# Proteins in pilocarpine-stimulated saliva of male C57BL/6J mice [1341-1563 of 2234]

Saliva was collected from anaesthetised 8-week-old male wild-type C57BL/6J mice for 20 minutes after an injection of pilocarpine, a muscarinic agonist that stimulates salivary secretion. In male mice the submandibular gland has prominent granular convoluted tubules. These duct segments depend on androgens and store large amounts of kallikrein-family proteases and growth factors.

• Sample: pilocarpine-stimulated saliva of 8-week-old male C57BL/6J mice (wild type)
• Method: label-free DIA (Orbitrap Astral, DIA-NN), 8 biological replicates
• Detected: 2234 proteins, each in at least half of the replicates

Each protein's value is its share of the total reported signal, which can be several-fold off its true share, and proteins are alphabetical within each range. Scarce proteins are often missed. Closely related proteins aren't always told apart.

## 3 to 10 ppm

| gene name | protein id | description |
| --- | --- | --- |
| Aacs | Q9D2R0 | Acetoacetyl-CoA synthetase |
| Abce1 | P61222 | ATP-binding cassette sub-family E member 1 |
| Abi1 | Q8CBW3 | Abl interactor 1 |
| Acad9 | Q8JZN5 | Complex I assembly factor ACAD9, mitochondrial |
| Acp7 | Q8BX37 | Acid phosphatase type 7 |
| Acsl1 | P41216 | Long-chain-fatty-acid--CoA ligase 1 |
| Adsl | P54822 | Adenylosuccinate lyase |
| Agpat3 | Q9D517 | 1-acyl-sn-glycerol-3-phosphate acyltransferase gamma |
| Ahcyl2 | Q68FL4 | Putative adenosylhomocysteinase 3 |
| Akr1b8 | P45377 | Aldose reductase-related protein 2 |
| Aldh16a1 | Q571I9 | Aldehyde dehydrogenase family 16 member A1 |
| Aldh1l1 | Q8R0Y6 | Cytosolic 10-formyltetrahydrofolate dehydrogenase |
| Alox5 | P48999 | Polyunsaturated fatty acid 5-lipoxygenase |
| Anxa9 | Q9JHQ0 | Annexin A9 |
| Ap2a1 | P17426 | AP-2 complex subunit alpha-1 |
| Aph1a | Q8BVF7 | Gamma-secretase subunit APH-1A |
| Apmap | Q9D7N9 | Adipocyte plasma membrane-associated protein |
| Apob | E9Q414 | Apolipoprotein B-100 |
| Appl2 | Q8K3G9 | DCC-interacting protein 13-beta |
| Arfgef2 | A2A5R2 | Brefeldin A-inhibited guanine nucleotide-exchange protein 2 |
| Arl2 | Q9D0J4 | ADP-ribosylation factor-like protein 2 |
| Arl3 | Q9WUL7 | ADP-ribosylation factor-like protein 3 |
| Asrgl1 | Q8C0M9 | Isoaspartyl peptidase/L-asparaginase |
| Atp2a3 | Q64518 | Sarcoplasmic/endoplasmic reticulum calcium ATPase 3 |
| Atp5f1c | Q91VR2 | ATP synthase F(1) complex subunit gamma, mitochondrial |
| Atp5pb | Q9CQQ7 | ATP synthase peripheral stalk subunit b, mitochondrial |
| Atp6v1c1 | Q9Z1G3 | V-type proton ATPase subunit C 1 |
| Atp6v1h | Q8BVE3 | V-type proton ATPase subunit H |
| Atrn | Q9WU60 | Attractin |
| Bcap31 | Q61335 | B-cell receptor-associated protein 31 |
| Bcat2 | O35855 | Branched-chain-amino-acid aminotransferase, mitochondrial |
| Brox | Q8K2Q7 | BRO1 domain-containing protein BROX |
| Btf3 | Q64152 | Transcription factor BTF3 |
| Cad | B2RQC6 | Multifunctional protein CAD |
| Cant1 | Q8VCF1 | Soluble calcium-activated nucleotidase 1 |
| Casp3 | P70677 | Caspase-3 |
| Ccn1 | P18406 | CCN family member 1 |
| Cct7 | P80313 | T-complex protein 1 subunit eta |
| Cept1 | Q8BGS7 | Choline/ethanolaminephosphotransferase 1 |
| Cers3 | Q1A3B0 | Ceramide synthase 3 |
| Chmp2a | Q9DB34 | Charged multivesicular body protein 2a |
| Chp1 | P61022 | Calcineurin B homologous protein 1 |
| Clca1 | Q9D7Z6 | Calcium-activated chloride channel regulator 1 |
| Clec3b | P43025 | Tetranectin |
| Clip1 | Q922J3 | CAP-Gly domain-containing linker protein 1 |
| Cln5 | Q3UMW8 | Bis(monoacylglycero)phosphate synthase CLN5 |
| Clstn1 | Q9EPL2 | Calsyntenin-1 |
| Cnpy2 | Q9QXT0 | Protein canopy homolog 2 |
| Col1a2 | Q01149 | Collagen alpha-2(I) chain |
| Commd4 | Q9CQ02 | COMM domain-containing protein 4 |
| Cops3 | O88543 | COP9 signalosome complex subunit 3 |
| Cops4 | O88544 | COP9 signalosome complex subunit 4 |
| Copz1 | P61924 | Coatomer subunit zeta-1 |
| Coro1b | Q9WUM3 | Coronin-1B |
| Cpb2 | Q9JHH6 | Carboxypeptidase B2 |
| Cpm | Q80V42 | Carboxypeptidase M |
| Cpne1 | Q8C166 | Copine-1 |
| Crabp2 | P22935 | Cellular retinoic acid-binding protein 2 |
| Creld2 | Q9CYA0 | Protein disulfide isomerase Creld2 |
| Crip2 | Q9DCT8 | Cysteine-rich protein 2 |
| Cryab | P23927 | Alpha-crystallin B chain |
| Csnk1a1 | Q8BK63 | Casein kinase I isoform alpha |
| Cul3 | Q9JLV5 | Cullin-3 |
| Defb14 | Q7TNV9 | Beta-defensin 14 |
| Dhrs1 | Q99L04 | Dehydrogenase/reductase SDR family member 1 |
| Dhrs9 | Q58NB6 | Dehydrogenase/reductase SDR family member 9 |
| Dhx15 | O35286 | ATP-dependent RNA helicase DHX15 |
| Dnajc5 | P60904 | DnaJ homolog subfamily C member 5 |
| Dock8 | Q8C147 | Dedicator of cytokinesis protein 8 |
| Dpysl3 | Q62188 | Dihydropyrimidinase-related protein 3 |
| Dspp | P97399 | Dentin sialophosphoprotein |
| Dusp22 | Q99N11 | Dual specificity protein phosphatase 22 |
| Dync1li2 | Q6PDL0 | Cytoplasmic dynein 1 light intermediate chain 2 |
| Eea1 | Q8BL66 | Early endosome antigen 1 |
| Efhd2 | Q9D8Y0 | EF-hand domain-containing protein D2 |
| Eif2s2 | Q99L45 | Eukaryotic translation initiation factor 2 subunit 2 |
| Eif3e | P60229 | Eukaryotic translation initiation factor 3 subunit E |
| Eif3j1/Eif3j2 | Q3UGC7 | Eukaryotic translation initiation factor 3 subunit J-A |
| Eif3k | Q9DBZ5 | Eukaryotic translation initiation factor 3 subunit K |
| Eif3l | Q8QZY1 | Eukaryotic translation initiation factor 3 subunit L |
| Emc1 | Q8C7X2 | ER membrane protein complex subunit 1 |
| Erlin2 | Q8BFZ9 | Erlin-2 |
| Erp29 | P57759 | Endoplasmic reticulum resident protein 29 |
| Etfb | Q9DCW4 | Electron transfer flavoprotein subunit beta |
| Fah | P35505 | Fumarylacetoacetase |
| Fam3c | Q91VU0 | Protein FAM3C |
| Fam83h | Q148V8 | Protein FAM83H |
| Fbl | P35550 | rRNA 2'-O-methyltransferase fibrillarin |
| Fbxo6 | Q9QZN4 | F-box only protein 6 |
| Fermt3 | Q8K1B8 | Fermitin family homolog 3 |
| Fgr | P14234 | Tyrosine-protein kinase Fgr |
| Flg2 | Q2VIS4 | Filaggrin-2 |
| Fus | P56959 | RNA-binding protein FUS |
| Galnt7 | Q80VA0 | N-acetylgalactosaminyltransferase 7 |
| Ggt1 | Q60928 | Glutathione hydrolase 1 proenzyme |
| Ggt7 | Q99JP7 | Glutathione hydrolase 7 |
| Gmds | Q8K0C9 | GDP-mannose 4,6 dehydratase |
| Gnal | Q8CGK7 | Guanine nucleotide-binding protein G(olf) subunit alpha |
| Hal | P35492 | Histidine ammonia-lyase |
| Hdlbp | Q8VDJ3 | Vigilin |
| Hnrnpa1 | P49312 | Heterogeneous nuclear ribonucleoprotein A1 |
| Hnrnpl | Q8R081 | Heterogeneous nuclear ribonucleoprotein L |
| Hnrnpul2 | Q00PI9 | Heterogeneous nuclear ribonucleoprotein U-like protein 2 |
| Hsd17b12 | O70503 | Very-long-chain 3-oxoacyl-CoA reductase |
| Hspa13 | Q8BM72 | Heat shock 70 kDa protein 13 |
| Hspa2 | P17156 | Heat shock-related 70 kDa protein 2 |
| Iars1 | Q8BU30 | Isoleucine--tRNA ligase, cytoplasmic |
| Ilf2 | Q9CXY6 | Interleukin enhancer-binding factor 2 |
| Isoc1 | Q91V64 | Isochorismatase domain-containing protein 1 |
| Itfg1 | Q99KW9 | T-cell immunomodulatory protein |
| Itgb2l | Q3UV74 | Integrin beta-2-like protein |
| Jpt2 | Q6PGH2 | Jupiter microtubule associated homolog 2 |
| Krt75 | Q8BGZ7 | Keratin, type II cytoskeletal 75 |
| Krt79 | Q8VED5 | Keratin, type II cytoskeletal 79 |
| Lgals1 | P16045 | Galectin-1 |
| Lox | P28301 | Protein-lysine 6-oxidase |
| Lrrc20 | Q8CI70 | Leucine-rich repeat-containing protein 20 |
| Lrrc59 | Q922Q8 | Leucine-rich repeat-containing protein 59 |
| Lsm3 | P62311 | U6 snRNA-associated Sm-like protein LSm3 |
| Lsm7 | Q9CQQ8 | U6 snRNA-associated Sm-like protein LSm7 |
| Man2b2 | O54782 | Epididymis-specific alpha-mannosidase |
| Mat2a | Q3THS6 | S-adenosylmethionine synthase isoform type-2 |
| Mgat4a | Q812G0 | Alpha-1,3-mannosyl-glycoprotein 4-beta-N-acetylglucosaminyltransferase A |
| Mob1b/Mob1a | Q8BPB0 | MOB kinase activator 1B |
| Mthfd1 | Q922D8 | C-1-tetrahydrofolate synthase, cytoplasmic |
| Muc4 | Q8JZM8 | Mucin-4 |
| Mycbp2 | Q7TPH6 | E3 ubiquitin-protein ligase MYCBP2 |
| Naa15 | Q80UM3 | N-alpha-acetyltransferase 15, NatA auxiliary subunit |
| Nap1l4 | Q78ZA7 | Nucleosome assembly protein 1-like 4 |
| Napg | Q9CWZ7 | Gamma-soluble NSF attachment protein |
| Ncf4 | P97369 | Neutrophil cytosol factor 4 |
| Ngfr | Q9Z0W1 | Tumor necrosis factor receptor superfamily member 16 |
| Niban1 | Q3UW53 | Protein Niban 1 |
| Niban2 | Q8R1F1 | Protein Niban 2 |
| Nif3l1 | Q9EQ80 | NIF3-like protein 1 |
| Nudt21 | Q9CQF3 | Cleavage and polyadenylation specificity factor subunit 5 |
| Nudt5 | Q9JKX6 | ADP-sugar pyrophosphatase |
| Olfml3 | Q8BK62 | Olfactomedin-like protein 3 |
| Omp | Q64288 | Olfactory marker protein |
| Oxsr1 | Q6P9R2 | Serine/threonine-protein kinase OSR1 |
| P01644 | P01644 | Ig kappa chain V-V region HP R16.7 |
| P01675 | P01675 | Ig kappa chain V-VI region XRPC 44 |
| Pacsin2 | Q9WVE8 | Protein kinase C and casein kinase substrate in neurons protein 2 |
| Pafah2 | Q8VDG7 | Platelet-activating factor acetylhydrolase 2, cytoplasmic |
| Palm | Q9Z0P4 | Paralemmin-1 |
| Pcmt1 | P23506 | Protein-L-isoaspartate(D-aspartate) O-methyltransferase |
| Pdap1 | Q3UHX2 | 28 kDa heat- and acid-stable phosphoprotein |
| Pdlim1 | O70400 | PDZ and LIM domain protein 1 |
| Perp | Q9JK95 | p53 apoptosis effector related to PMP-22 |
| Pfas | Q5SUR0 | Phosphoribosylformylglycinamidine synthase |
| Pfdn6 | Q03958 | Prefoldin subunit 6 |
| Pfkm | P47857 | ATP-dependent 6-phosphofructokinase, muscle type |
| Phb2 | O35129 | Prohibitin-2 |
| Picalm | Q7M6Y3 | Phosphatidylinositol-binding clathrin assembly protein |
| Plin3 | Q9DBG5 | Perilipin-3 |
| Plpp1 | Q61469 | Phospholipid phosphatase 1 |
| Plscr3 | Q9JIZ9 | Phospholipid scramblase 3 |
| Plxdc2 | Q9DC11 | Plexin domain-containing protein 2 |
| Ppid | Q9CR16 | Peptidyl-prolyl cis-trans isomerase D |
| Ppp1cb | P62141 | Serine/threonine-protein phosphatase PP1-beta catalytic subunit |
| Ppp2r5a | Q6PD03 | Serine/threonine-protein phosphatase 2A 56 kDa regulatory subunit alpha isoform |
| Prmt5 | Q8CIG8 | Protein arginine N-methyltransferase 5 |
| Prxl2b | Q9DB60 | Prostamide/prostaglandin F synthase |
| Psapl1 | Q8C1C1 | Proactivator polypeptide-like 1 |
| Psmb10 | O35955 | Proteasome subunit beta type-10 |
| Psmb9 | P28076 | Proteasome subunit beta type-9 |
| Ptp4a1 | Q63739 | Protein tyrosine phosphatase type IVA 1 |
| Ptpa | P58389 | Serine/threonine-protein phosphatase 2A activator |
| Rab33b | O35963 | Ras-related protein Rab-33B |
| Rab35 | Q6PHN9 | Ras-related protein Rab-35 |
| Rab5b | P61021 | Ras-related protein Rab-5B |
| Rab8b | P61028 | Ras-related protein Rab-8B |
| Rap1a | P62835 | Ras-related protein Rap-1A |
| Rap2c | Q8BU31 | Ras-related protein Rap-2c |
| Rars1 | Q9D0I9 | Arginine--tRNA ligase, cytoplasmic |
| Rbmxl1 | Q91VM5 | RNA binding motif protein, X-linked-like-1 |
| Rpl18a | P62717 | Large ribosomal subunit protein eL20 |
| Rpl23 | P62830 | Large ribosomal subunit protein uL14 |
| Rpl24 | Q8BP67 | Large ribosomal subunit protein eL24 |
| Rpl29 | P47915 | Large ribosomal subunit protein eL29 |
| Rpl31 | P62900 | Large ribosomal subunit protein eL31 |
| Rps27 | Q6ZWU9 | Small ribosomal subunit protein eS27 |
| Rps28 | P62858 | Small ribosomal subunit protein eS28 |
| Rps5 | P97461 | Small ribosomal subunit protein uS7 |
| Rps6ka3 | P18654 | Ribosomal protein S6 kinase alpha-3 |
| S100a10 | P08207 | Protein S100-A10 |
| Scin | Q60604 | Scinderin |
| Sdr16c5 | Q7TQA3 | Epidermal retinol dehydrogenase 2 |
| Sema3c | Q62181 | Semaphorin-3C |
| Sema7a | Q9QUR8 | Semaphorin-7A |
| Septin4 | P28661 | Septin-4 |
| Septin5 | Q9Z2Q6 | Septin-5 |
| Serpinb7 | Q9D695 | Serpin B7 |
| Sf3b3 | Q921M3 | Splicing factor 3B subunit 3 |
| Sh3bgrl | Q9JJU8 | Adapter Sh3bgrl |
| Sh3bgrl2 | Q8BG73 | SH3 domain-binding glutamic acid-rich-like protein 2 |
| Shmt1 | P50431 | Serine hydroxymethyltransferase, cytosolic |
| Slc25a12 | Q8BH59 | Electrogenic aspartate/glutamate antiporter SLC25A12, mitochondrial |
| Slc27a4 | Q91VE0 | Long-chain fatty acid transport protein 4 |
| Slk | O54988 | STE20-like serine/threonine-protein kinase |
| Snrnp200 | Q6P4T2 | U5 small nuclear ribonucleoprotein 200 kDa helicase |
| Spr | Q64105 | Sepiapterin reductase |
| Sptlc2 | P97363 | Serine palmitoyltransferase 2 |
| Ssr4 | Q62186 | Translocon-associated protein subunit delta |
| St13 | Q99L47 | Hsc70-interacting protein |
| Stxbp6 | Q8R3T5 | Syntaxin-binding protein 6 |
| Tm9sf3 | Q9ET30 | Transmembrane 9 superfamily member 3 |
| Tmod3 | Q9JHJ0 | Tropomodulin-3 |
| Tmprss11b | Q14C59 | Transmembrane protease serine 11B-like protein |
| Top2b | Q64511 | DNA topoisomerase 2-beta |
| Tpm1 | P58771 | Tropomyosin alpha-1 chain |
| Trappc3 | O55013 | Trafficking protein particle complex subunit 3 |
| Tsn | Q62348 | Translin |
| Uap1l1 | Q3TW96 | UDP-N-acetylhexosamine pyrophosphorylase-like protein 1 |
| Ugdh | O70475 | UDP-glucose 6-dehydrogenase |
| Umodl1 | Q5DID3 | Uromodulin-like 1 |
| Uqcrfs1 | Q9CR68 | Cytochrome b-c1 complex subunit Rieske, mitochondrial |
| Vapa | Q9WV55 | Vesicle-associated membrane protein-associated protein A |
| Vps26b | Q8C0E2 | Vacuolar protein sorting-associated protein 26B |
| Vsig10l | D3YZF7 | V-set and immunoglobulin domain-containing protein 10-like |
| Vsig8 | Q6P3A4 | V-set and immunoglobulin domain-containing protein 8 |
| Wars1 | P32921 | Tryptophan--tRNA ligase, cytoplasmic |
| Zmpste24 | Q80W54 | CAAX prenyl protease 1 homolog |